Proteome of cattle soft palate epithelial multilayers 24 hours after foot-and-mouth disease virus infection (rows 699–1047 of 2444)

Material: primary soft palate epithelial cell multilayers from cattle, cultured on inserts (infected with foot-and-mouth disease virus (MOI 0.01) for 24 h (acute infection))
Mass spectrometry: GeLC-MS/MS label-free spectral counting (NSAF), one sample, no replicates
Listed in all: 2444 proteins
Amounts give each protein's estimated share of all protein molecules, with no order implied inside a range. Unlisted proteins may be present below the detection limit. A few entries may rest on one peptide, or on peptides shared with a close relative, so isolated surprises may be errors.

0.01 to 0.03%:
Alcohol dehydrogenase class-3 (ADH5); Aldehyde dehydrogenase, mitochondrial (ALDH2); ADP-ribosylation factor 4 (ARF4); Actin-related protein 2/3 complex subunit 1A (ARPC1A); Outer mitochondrial transmembrane helix translocase (ATAD1); V-type proton ATPase subunit C 1 (ATP6V1C1); Calcium-binding protein 39 (CAB39); Catalase (CAT); Carbonyl reductase [NADPH] 1 (CBR1); T-complex protein 1 subunit eta (CCT7); CD63 antigen (CD63); Complement factor B (CFB); Cofilin-2 (CFL2); Calponin-2 (CNN2); Collagen alpha-1(I) chain (COL1A1); Coatomer subunit beta (COPB1); Zeta-crystallin (CRYZ); Citrate synthase, mitochondrial (CS).
NADH-cytochrome b5 reductase 1 (CYB5R1); Cytochrome b-245 chaperone 1 (CYBC1); Acyl-CoA-binding protein (DBI); Dynactin subunit 6 (DCTN6); Desmin (DES); DnaJ homolog subfamily A member 1 (DNAJA1); DnaJ homolog subfamily B member 1 (DNAJB1); DnaJ homolog subfamily B member 4 (DNAJB4); Destrin (DSTN); Eukaryotic translation initiation factor 2 subunit 3 (EIF2S3); Eukaryotic initiation factor 4A-III (EIF4A3); Hsap of 1: coiled-coil domain containing 53 - HGNC:24256 (ENSBTAP00000000022); heme binding protein 2 - HGNC:15716 (ENSBTAP00000000304); aconitase 1 - HGNC:117 (ENSBTAP00000000731); alpha-parvin - Refseq NP_001092614 (ENSBTAP00000000935); transmembrane p24 trafficking protein 3 - HGNC:28889 (ENSBTAP00000001068); Hsap of 4: lipoprotein(a) - HGNC:6667 (ENSBTAP00000001674); Probable ribosome biogenesis protein RLP24 - UP Q3SZ12 (ENSBTAP00000001767).
ATPase sarcoplasmic/endoplasmic reticulum Ca2+ transporting 2 - HGNC:812 (ENSBTAP00000001838); Protein lin-7 homolog C - UP Q0P5F3 (ENSBTAP00000001914); 2' 5'-oligoadenylate synthetase 1 40/46kDa - Refseq NP_835209 (ENSBTAP00000002019); EH domain-containing protein 1 - Refseq NP_001015578 (ENSBTAP00000002174); scaffold attachment factor B1 - Refseq NP_001093185 (ENSBTAP00000002344); Secreted phosphoprotein 24 - UP Q27967 (ENSBTAP00000002631); 26S proteasome non-ATPase regulatory subunit 13 - Refseq NP_001019703 (ENSBTAP00000002650); Proteasome subunit beta type-2 - UP Q5E9K0 (ENSBTAP00000003072); Hsap of 4: HNRNPUL2-BSCL2 readthrough (NMD candidate) - HGNC:49189 (ENSBTAP00000003261); Hsap of 4: eukaryotic translation elongation factor 1 epsilon 1 - HGNC:3212 (ENSBTAP00000003285); pyroglutamyl-peptidase I - HGNC:13568 (ENSBTAP00000003320); Hsap of 1: septin 9 - HGNC:7323 (ENSBTAP00000003415); eukaryotic translation initiation factor 3 subunit G - HGNC:3274 (ENSBTAP00000003545); COP9 signalosome subunit 5 - HGNC:2240 (ENSBTAP00000003609); torsin family 1 member B - HGNC:11995 (ENSBTAP00000003678); 3-ketoacyl-CoA thiolase mitochondrial - UP Q3T0R7 (ENSBTAP00000003716); metadherin - HGNC:29608 (ENSBTAP00000004031); Coiled-coil domain-containing protein 115 - UP Q3SZB5 (ENSBTAP00000004187).
Hsap of 1: cold inducible RNA binding protein - HGNC:1982 (ENSBTAP00000004477); protein TFG - Refseq NP_001179905 (ENSBTAP00000004503); CD47 molecule - HGNC:1682 (ENSBTAP00000004664); protein transport protein Sec23A - Refseq NP_001075073 (ENSBTAP00000004831); 6-pyruvoyltetrahydropterin synthase - HGNC:9689 (ENSBTAP00000004903); 60S ribosomal protein L37a - UP Q3MIC0 (ENSBTAP00000005015); citrate lyase beta like - HGNC:18355 (ENSBTAP00000005451); Hsap of 1: thymopoietin - HGNC:11875 (ENSBTAP00000005553); high density lipoprotein binding protein - HGNC:4857 (ENSBTAP00000005656); mitochondrial ribosomal protein L21 - HGNC:14479 (ENSBTAP00000005688); Nuclear migration protein nudC - UP Q17QG2 (ENSBTAP00000005789); Peptidyl-prolyl cis-trans isomerase H - UP Q0P5D0 (ENSBTAP00000006026); N-terminal asparagine amidase - HGNC:29909 (ENSBTAP00000006307); dynactin subunit 1 - HGNC:2711 (ENSBTAP00000006430); regulation of nuclear pre-mRNA domain containing 1B - HGNC:16209 (ENSBTAP00000006703); proteasome 26S subunit non-ATPase 1 - HGNC:9554 (ENSBTAP00000006754); Casein kinase I isoform alpha - UP P67827 (ENSBTAP00000007007); Bos taurus calcineurin-like phosphoesterase domain containing 1 (CPPED1) mRNA. - RefSeq mRNA NM_0010 (ENSBTAP00000007071).
peptidyl-prolyl cis-trans isomerase-like 3 - Refseq NP_001193493 (ENSBTAP00000007126); UDP-glucose glycoprotein glucosyltransferase 1 - HGNC:15663 (ENSBTAP00000007163); NADH dehydrogenase [ubiquinone 1 alpha subcomplex subunit 9 mitochondrial - UP P34943 (ENSBTAP00000007189); Bos taurus phosphoglucomutase 2 (PGM2) mRNA. - RefSeq mRNA NM_001304966 (ENSBTAP00000007589); erythrocyte membrane protein band 4.1 like 2 - HGNC:3379 (ENSBTAP00000007823); 2-oxoglutarate dehydrogenase mitochondrial - UP Q148N0 (ENSBTAP00000007922); basic leucine zipper and W2 domain-containing protein 1 - Refseq NP_001193542 (ENSBTAP00000007948); Translin - UP Q08DM8 (ENSBTAP00000007959); deoxyribonuclease 2 lysosomal - HGNC:2960 (ENSBTAP00000007993); Dr1-associated corepressor - UP Q2YDP3 (ENSBTAP00000008142); replication protein A2 - HGNC:10290 (ENSBTAP00000008174); Lysosomal alpha-mannosidase Lysosomal alpha-mannosidase A peptide Lysosomal alpha-mannosidase B pept (ENSBTAP00000008193); filamin-C - Refseq NP_001193919 (ENSBTAP00000008207); Hsap of 1: ribosomal protein L22 like 1 - HGNC:27610 (ENSBTAP00000008381); karyopherin subunit beta 1 - HGNC:6400 (ENSBTAP00000008650); RAS like proto-oncogene A - HGNC:9839 (ENSBTAP00000008749); Eukaryotic translation initiation factor 3 subunit E - UP Q3T102 (ENSBTAP00000008809); apoptosis inducing factor mitochondria associated 1 - HGNC:8768 (ENSBTAP00000008987).
Hsap of 4: complement C4A (Rodgers blood group) - HGNC:1323 (ENSBTAP00000009019); eukaryotic translation initiation factor 4B - HGNC:3285 (ENSBTAP00000009044); glutamyl-prolyl-tRNA synthetase - HGNC:3418 (ENSBTAP00000009064); hydroxysteroid 17-beta dehydrogenase 4 - HGNC:5213 (ENSBTAP00000009173); spectrin beta non-erythrocytic 1 - HGNC:11275 (ENSBTAP00000009208); Dolichyl-diphosphooligosaccharide--protein glycosyltransferase subunit STT3A - UP Q2KJI2 (ENSBTAP00000009477); Ferritin light chain - UP O46415 (ENSBTAP00000009965); FK506 binding protein 4 - HGNC:3720 (ENSBTAP00000009998); Cyclin-dependent-like kinase 5 - UP Q02399 (ENSBTAP00000010212); inter-alpha-trypsin inhibitor heavy chain family member 4 - HGNC:6169 (ENSBTAP00000010330); Mitochondrial fission 1 protein - UP Q3T0I5 (ENSBTAP00000010389); Charged multivesicular body protein 2b - UP Q3SX42 (ENSBTAP00000010436); Glucosidase 2 subunit beta - UP Q28034 (ENSBTAP00000010787); Toll-interacting protein - UP Q2LGB5 (ENSBTAP00000010835); Endothelial protein C receptor - UP Q28105 (ENSBTAP00000010911); MX dynamin like GTPase 2 - HGNC:7533 (ENSBTAP00000011146); Multifunctional methyltransferase subunit TRM112-like protein - UP Q2KIA2 (ENSBTAP00000011401); eukaryotic translation initiation factor 2 alpha kinase 2 - HGNC:9437 (ENSBTAP00000011469).
Calpain-1 catalytic subunit - UP Q27970 (ENSBTAP00000011678); Hsap of 1: bisphosphoglycerate mutase - HGNC:1093 (ENSBTAP00000011713); D-tyrosyl-tRNA(Tyr) deacylase 1 - UP Q2T9V8 (ENSBTAP00000011800); ras-related C3 botulinum toxin substrate 1 (rho family small GTP binding protein Rac1) - HGNC:9801 (ENSBTAP00000012170); retention in endoplasmic reticulum sorting receptor 1 - HGNC:30309 (ENSBTAP00000012259); Eukaryotic translation initiation factor 4E - UP Q9N0T5 (ENSBTAP00000012530); Succinate--CoA ligase (ENSBTAP00000012551); Y-box binding protein 3 - HGNC:2428 (ENSBTAP00000012735); translocase of inner mitochondrial membrane 21 - HGNC:25010 (ENSBTAP00000012777); aldehyde oxidase 1 - Refseq NP_788841 (ENSBTAP00000012827); nucleoporin NUP53 - Refseq NP_001092410 (ENSBTAP00000012896); neuroblastoma RAS viral oncogene homolog - HGNC:7989 (ENSBTAP00000012897); RAB32 member RAS oncogene family - HGNC:9772 (ENSBTAP00000012905); ATP-dependent RNA helicase DDX1 - UP Q0IIK5 (ENSBTAP00000013075); ER membrane protein complex subunit 2 - UP Q5E993 (ENSBTAP00000013197); hypoxia up-regulated protein 1 precursor - Refseq NP_001193839 (ENSBTAP00000013636); X-prolyl aminopeptidase 2 - HGNC:12823 (ENSBTAP00000013664); ras-related protein Rab-12 - Refseq NP_001095762 (ENSBTAP00000013671).
thyroid hormone receptor associated protein 3 - HGNC:22964 (ENSBTAP00000013994); Gamma-glutamylcyclotransferase - UP Q32LE4 (ENSBTAP00000014010); sulfiredoxin 1 - HGNC:16132 (ENSBTAP00000014499); chloride intracellular channel 2 - HGNC:2063 (ENSBTAP00000014537); reticulon 4 - HGNC:14085 (ENSBTAP00000014745); COP9 signalosome subunit 7A - HGNC:16758 (ENSBTAP00000014754); Hsap of 1: unconventional SNARE in the ER 1 - HGNC:30882 (ENSBTAP00000014785); Coiled-coil domain-containing protein 58 - UP A4FUI1 (ENSBTAP00000014792); RAB8B member RAS oncogene family - HGNC:30273 (ENSBTAP00000014802); Calponin-1 - UP Q2HJ38 (ENSBTAP00000014883); Hsap of 1: 5'-nucleotidase ecto - HGNC:8021 (ENSBTAP00000015059); stomatin like 2 - HGNC:14559 (ENSBTAP00000015136); aminopeptidase puromycin sensitive - HGNC:7900 (ENSBTAP00000015199); myosin light chain 9 - HGNC:15754 (ENSBTAP00000015248); Glycogen phosphorylase liver form - UP Q0VCM4 (ENSBTAP00000015277); Presenilin-1 Presenilin-1 NTF subunit Presenilin-1 CTF subunit Presenilin-1 CTF12 - UP Q9XT97 (ENSBTAP00000015615); collagen type VI alpha 1 chain - HGNC:2211 (ENSBTAP00000015668); fibulin 1 - HGNC:3600 (ENSBTAP00000016040).
aflatoxin B1 aldehyde reductase member 2 - Refseq NP_001095419 (ENSBTAP00000016300); Methionine adenosyltransferase 2 subunit beta - UP Q29RI9 (ENSBTAP00000016399); mitochondrial ribosomal protein S23 - HGNC:14509 (ENSBTAP00000016409); interleukin enhancer binding factor 2 - HGNC:6037 (ENSBTAP00000016549); transformer 2 alpha homolog - HGNC:16645 (ENSBTAP00000016756); Hsap of 1: 2'-5'-oligoadenylate synthetase 1 - HGNC:8086 (ENSBTAP00000016856); glyoxalase I - HGNC:4323 (ENSBTAP00000016884); protein tyrosine kinase 7 (inactive) - HGNC:9618 (ENSBTAP00000016963); sorting nexin-6 - Refseq NP_001039796 (ENSBTAP00000017106); SERPINE1 mRNA binding protein 1 - HGNC:17860 (ENSBTAP00000017211); G protein subunit alpha i3 - HGNC:4387 (ENSBTAP00000017303); Hsap of 1: glutathione S-transferase omega 1 - HGNC:13312 (ENSBTAP00000017435); Prohibitin-2 - UP Q2HJ97 (ENSBTAP00000017442); coatomer protein complex subunit gamma 1 - HGNC:2236 (ENSBTAP00000017588); Adaptin ear-binding coat-associated protein 2 - UP Q5E9Q4 (ENSBTAP00000017663); palmitoyl-protein thioesterase 1 - HGNC:9325 (ENSBTAP00000017780); charged multivesicular body protein 4B - HGNC:16171 (ENSBTAP00000017812); glutaredoxin 5 - HGNC:20134 (ENSBTAP00000017860).
WD repeat domain 1 - HGNC:12754 (ENSBTAP00000018092); lamin-B2 - Refseq NP_001263282 (ENSBTAP00000018110); charged multivesicular body protein 2A - HGNC:30216 (ENSBTAP00000018429); 40S ribosomal protein S11 - UP Q3T0V4 (ENSBTAP00000018491); serpin family D member 1 - HGNC:4838 (ENSBTAP00000018574); Eukaryotic translation initiation factor 3 subunit H - UP Q56JZ5 (ENSBTAP00000018645); signal peptidase complex subunit 3 - HGNC:26212 (ENSBTAP00000018803); armadillo repeat containing 10 - HGNC:21706 (ENSBTAP00000018822); Hsap of 1: DExD-box helicase 21 - HGNC:2744 (ENSBTAP00000019351); Arginine--tRNA ligase cytoplasmic - UP A7YW98 (ENSBTAP00000019475); N-acetyl-D-glucosamine kinase - UP Q3SZM9 (ENSBTAP00000019528); Guanylate kinase - UP P46195 (ENSBTAP00000019656); glucosylceramidase beta - HGNC:4177 (ENSBTAP00000019765); coatomer subunit beta' - Refseq NP_776706 (ENSBTAP00000019767); galactokinase - Refseq NP_001092851 (ENSBTAP00000019921); desmoplakin - HGNC:3052 (ENSBTAP00000020103); proteasome 26S subunit non-ATPase 6 - HGNC:9564 (ENSBTAP00000020108); syndecan 4 - HGNC:10661 (ENSBTAP00000020125).
spectrin alpha non-erythrocytic 1 - HGNC:11273 (ENSBTAP00000020395); alpha-1-microglobulin/bikunin precursor - HGNC:453 (ENSBTAP00000020817); lysyl-tRNA synthetase - HGNC:6215 (ENSBTAP00000020818); heat shock protein family A (Hsp70) member 4 - HGNC:5237 (ENSBTAP00000020825); reticulocalbin 2 - HGNC:9935 (ENSBTAP00000020950); promyelocytic leukemia - HGNC:9113 (ENSBTAP00000020952); 60S ribosomal protein L18a - UP Q3T003 (ENSBTAP00000021033); caspase 3 - HGNC:1504 (ENSBTAP00000021099); Integrin beta-1 - UP P53712 (ENSBTAP00000021156); Glyceraldehyde-3-phosphate dehydrogenase testis-specific - UP Q2KJE5 (ENSBTAP00000021166); WD repeat-containing protein 61 WD repeat-containing protein 61 N-terminally processed - UP Q32LN7 (ENSBTAP00000021203); endoplasmic reticulum-golgi intermediate compartment 1 - HGNC:29205 (ENSBTAP00000021218); Lysosomal alpha-glucosidase - UP Q9MYM4 (ENSBTAP00000021325); vitronectin - HGNC:12724 (ENSBTAP00000021497); factor XIIa inhibitor precursor - Refseq NP_777246 (ENSBTAP00000021638); splicing factor proline and glutamine rich - HGNC:10774 (ENSBTAP00000021719); acyl-CoA thioesterase 13 - HGNC:20999 (ENSBTAP00000021731); NME/NM23 nucleoside diphosphate kinase 3 - HGNC:7851 (ENSBTAP00000022012).
acidic leucine-rich nuclear phosphoprotein 32 family member E - Refseq NP_001068774 (ENSBTAP00000022237); solute carrier family 25 member 12 - HGNC:10982 (ENSBTAP00000022292); alanyl aminopeptidase membrane - HGNC:500 (ENSBTAP00000022456); Elongation factor Ts mitochondrial - UP P43896 (ENSBTAP00000022496); glucosidase II alpha subunit - HGNC:4138 (ENSBTAP00000022558); N(4)-(beta-N-acetylglucosaminyl)-L-asparaginase - Refseq NP_001068979 (ENSBTAP00000022716); VHL binding protein 1 - HGNC:12662 (ENSBTAP00000022946); Hsap of 4: guanylate binding protein 1 - HGNC:4182 (ENSBTAP00000023500); Hsap of 4: C7orf55-LUC7L2 readthrough - HGNC:44671 (ENSBTAP00000023628); Caveolin-1 - UP P79132 (ENSBTAP00000023751); tyrosyl-tRNA synthetase - HGNC:12840 (ENSBTAP00000024051); acetyl-CoA acyltransferase 1 - HGNC:82 (ENSBTAP00000024335); nuclear mitotic apparatus protein 1 precursor - Refseq NP_001192675 (ENSBTAP00000024553); Cytochrome c oxidase subunit 5B mitochondrial - UP P00428 (ENSBTAP00000024678); Sin3A associated protein 18 - HGNC:10530 (ENSBTAP00000024791); carbonyl reductase 3 - HGNC:1549 (ENSBTAP00000024873); Histidine--tRNA ligase cytoplasmic - UP Q2KI84 (ENSBTAP00000025094); 26S proteasome non-ATPase regulatory subunit 11 - UP Q2KI42 (ENSBTAP00000025152).
thioredoxin domain-containing protein 5 precursor - Refseq NP_001193661 (ENSBTAP00000025617); nudix hydrolase 5 - HGNC:8052 (ENSBTAP00000025989); Platelet-activating factor acetylhydrolase IB subunit gamma - UP Q29460 (ENSBTAP00000026366); syndecan binding protein - HGNC:10662 (ENSBTAP00000026526); proteasome activator subunit 3 - HGNC:9570 (ENSBTAP00000026535); Hydroxyacylglutathione hydrolase mitochondrial - UP Q3B7M2 (ENSBTAP00000026635); leucine zipper and EF-hand containing transmembrane protein 1 - HGNC:6556 (ENSBTAP00000026785); serpin B6 - Refseq NP_777214 (ENSBTAP00000026816); dipeptidyl peptidase 3 - HGNC:3008 (ENSBTAP00000026834); torsin family 1 member A - HGNC:3098 (ENSBTAP00000027059); SEC31 homolog A COPII coat complex component - HGNC:17052 (ENSBTAP00000027346); Hsap of 4: PYD and CARD domain containing - HGNC:16608 (ENSBTAP00000027359); Proteasome subunit alpha type-5 - UP Q5E987 (ENSBTAP00000027507); dehydrogenase/reductase 7 - HGNC:21524 (ENSBTAP00000027623); 40S ribosomal protein S21 - UP Q32PB8 (ENSBTAP00000027713); RuvB like AAA ATPase 1 - HGNC:10474 (ENSBTAP00000027964); beta-centractin - Refseq NP_001096808 (ENSBTAP00000028053); EH domain containing 2 - HGNC:3243 (ENSBTAP00000028239).
fumarate hydratase - HGNC:3700 (ENSBTAP00000028902); Reticulocalbin-3 - UP Q2KJ39 (ENSBTAP00000031823); translocase of inner mitochondrial membrane 50 - HGNC:23656 (ENSBTAP00000031959); Hsap of 4: heterogeneous nuclear ribonucleoprotein L - HGNC:5045 (ENSBTAP00000031993); Serine/arginine-rich splicing factor 7 - UP Q3T106 (ENSBTAP00000033048); kinesin family member 5B - HGNC:6324 (ENSBTAP00000033805); aldehyde dehydrogenase 9 family member A1 - HGNC:412 (ENSBTAP00000033996); membrane magnesium transporter 1 - HGNC:28100 (ENSBTAP00000035380); sorting nexin 2 - HGNC:11173 (ENSBTAP00000035453); equilibrative nucleoside transporter 1 - Refseq NP_001029570 (ENSBTAP00000035821); cell division cycle 37 - HGNC:1735 (ENSBTAP00000036036); Protein canopy homolog 4 - UP Q3SWX1 (ENSBTAP00000037026); DEAD-box helicase 17 - HGNC:2740 (ENSBTAP00000037506); Arpin - UP Q17QU3 (ENSBTAP00000038580); nexilin F-actin binding protein - HGNC:29557 (ENSBTAP00000038925); TP53 regulating kinase - HGNC:16197 (ENSBTAP00000038979); Lysosomal protective protein Lysosomal protective protein 32 kDa chain Lysosomal protective protein (ENSBTAP00000039003); DnaJ homolog subfamily C member 5 - UP Q29455 (ENSBTAP00000039130).
CDGSH iron-sulfur domain-containing protein 2 - UP Q05B71 (ENSBTAP00000039580); basigin (Ok blood group) - HGNC:1116 (ENSBTAP00000039862); trafficking protein particle complex 3 - HGNC:19942 (ENSBTAP00000040408); 39S ribosomal protein L22 mitochondrial - UP Q3SZX5 (ENSBTAP00000040453); keratin 35 - HGNC:6453 (ENSBTAP00000040659); AP-2 complex subunit alpha-1 - Refseq NP_001178369 (ENSBTAP00000040769); Cytochrome b-c1 complex subunit 8 - UP P13271 (ENSBTAP00000040860); Adenylate kinase 4 mitochondrial - UP Q0VCP1 (ENSBTAP00000040941); Phosphoglucomutase-1 - UP Q08DP0 (ENSBTAP00000040998); kinectin 1 - HGNC:6467 (ENSBTAP00000041243); galectin 3 - HGNC:6563 (ENSBTAP00000041298); extended synaptotagmin 1 - HGNC:29534 (ENSBTAP00000041673); tubulin beta-6 chain - Refseq NP_001039838 (ENSBTAP00000041770); Syntaxin-8 - UP Q3T075 (ENSBTAP00000042059); cytoplasmic dynein 1 heavy chain 1 - Refseq NP_001193067 (ENSBTAP00000042130); latexin - HGNC:13347 (ENSBTAP00000042184); 39S ribosomal protein L48 mitochondrial - UP Q2YDI5 (ENSBTAP00000042506); Hsap of 1: WD repeat domain 82 - HGNC:28826 (ENSBTAP00000043205).
N-myc and STAT interactor - HGNC:7854 (ENSBTAP00000043271); atlastin GTPase 3 - HGNC:24526 (ENSBTAP00000043475); angiotensinogen - HGNC:333 (ENSBTAP00000043654); hexokinase 1 - HGNC:4922 (ENSBTAP00000044468); receptor accessory protein 3 - HGNC:23711 (ENSBTAP00000047783); ubiquitin fusion degradation 1 like (yeast) - HGNC:12520 (ENSBTAP00000047901); interferon induced protein with tetratricopeptide repeats 2 - HGNC:5409 (ENSBTAP00000048821); mitochondrial ribosomal protein L41 - HGNC:14492 (ENSBTAP00000048954); kininogen 1 - HGNC:6383 (ENSBTAP00000048995); Histone H1.0 Histone H1.0 N-terminally processed - UP Q0IIJ2 (ENSBTAP00000049194); eukaryotic translation initiation factor 4E type 2 isoform 2 - Refseq NP_001193345 (ENSBTAP00000049866); Hsap of 1: doublecortin like kinase 1 - HGNC:2700 (ENSBTAP00000050463); H2A histone family member X - HGNC:4739 (ENSBTAP00000050955); Hsap of 4: matrin 3 - EntrezGene 9782 (ENSBTAP00000051115); transcription factor A mitochondrial - HGNC:11741 (ENSBTAP00000052192); eukaryotic translation initiation factor 3 subunit A - Refseq NP_001193243 (ENSBTAP00000053182); protein phosphatase 1 regulatory subunit 12A - Refseq NP_001095687 (ENSBTAP00000053760); cytochrome b-c1 complex subunit Rieske mitochondrial precursor - Refseq NP_777238 (ENSBTAP00000054196).
N-acetyl-alpha-glucosaminidase - HGNC:7632 (ENSBTAP00000054422); Cysteine-rich protein 1 - UP Q56K04 (ENSBTAP00000054703); MARCKS-related protein - Refseq NP_001069640 (ENSBTAP00000054896); ras-related protein Rab-31 - Refseq NP_001070412 (ENSBTAP00000055033); CRK like proto-oncogene adaptor protein - HGNC:2363 (ENSBTAP00000055171); dipeptidyl peptidase 7 - HGNC:14892 (ENSBTAP00000055373); NADH dehydrogenase [ubiquinone 1 beta subcomplex subunit 11 mitochondrial - UP Q8HXG5 (ENSBTAP00000055738); RAB5A member RAS oncogene family - HGNC:9783 (ENSBTAP00000056220); no description available (ENSBTAP00000056449); Mammalian ependymin-related protein 1 (EPDR1); Erlin-2 (ERLIN2); Ezrin (EZR); Galactose mutarotase (GALM); Glycine cleavage system H protein, mitochondrial (GCSH); Glycerol-3-phosphate dehydrogenase, mitochondrial (GPD2); Trifunctional enzyme subunit beta, mitochondrial (HADHB); 3-hydroxyisobutyrate dehydrogenase, mitochondrial (HIBADH); High mobility group protein B2 (HMGB2).
Heterochromatin protein 1-binding protein 3 (HP1BP3); Isocitrate dehydrogenase [NADP], mitochondrial (IDH2); Small ribosomal subunit protein bS1m (MRPS28); NADH dehydrogenase [ubiquinone] 1 beta subcomplex subunit 10 (NDUFB10); NADH dehydrogenase [ubiquinone] iron-sulfur protein 6, mitochondrial (NDUFS6); NSFL1 cofactor p47 (NSFL1C); Nucleobindin-1 (NUCB1); tRNA N6-adenosine threonylcarbamoyltransferase (OSGEP); Osteoclast-stimulating factor 1 (OSTF1); Dihydrodiol dehydrogenase 3 (P52898); Platelet-activating factor acetylhydrolase IB subunit alpha2 (PAFAH1B2P68402); Prenylcysteine oxidase 1 (PCYOX1); Pyruvate dehydrogenase E1 component subunit alpha, somatic form, mitochondrial (PDHA1); Pyruvate dehydrogenase E1 component subunit beta, mitochondrial (PDHB); ATP-dependent 6-phosphofructokinase, liver type (PFKL); Phosphomannomutase 2 (PMM2); Serine/threonine-protein phosphatase PP1-beta catalytic subunit (PPP1CB); Peroxiredoxin-4 (PRDX4).
Proteasome subunit alpha type-2 (PSMA2); Proteasome subunit beta type-9 (PSMB9); 26S proteasome regulatory subunit 6B (PSMC4); 26S proteasome non-ATPase regulatory subunit 2 (PSMD2); 26S proteasome non-ATPase regulatory subunit 3 (PSMD3); E3 ubiquitin-protein ligase RNF114 (RNF114); Large ribosomal subunit protein eL32 (RPL32); Active regulator of SIRT1 (RPS19BP1); RNA-splicing ligase RtcB homolog (RTCB); Protein SEC13 homolog (SEC13); Methanethiol oxidase (SELENBP1); Pigment epithelium-derived factor (SERPINF1); Small glutamine-rich tetratricopeptide repeat-containing protein alpha (SGTA); Lupus La protein homolog (SSB); Inactive C-alpha-formylglycine-generating enzyme 2 (SUMF2); Threonine--tRNA ligase 1, cytoplasmic (TARS1); Mitochondrial import inner membrane translocase subunit Tim8 A (TIMM8A); Thioredoxin-related transmembrane protein 2 (TMX2).
Thioredoxin domain-containing protein 12 (TXNDC12); Splicing factor U2AF 35 kDa subunit (U2AF1); Ubiquitin-conjugating enzyme E2 D2 (UBE2D2); UBX domain-containing protein 1 (UBXN1); Cytochrome b-c1 complex subunit 7 (UQCRB); General vesicular transport factor p115 (USO1); Ubiquitin carboxyl-terminal hydrolase 14 (USP14).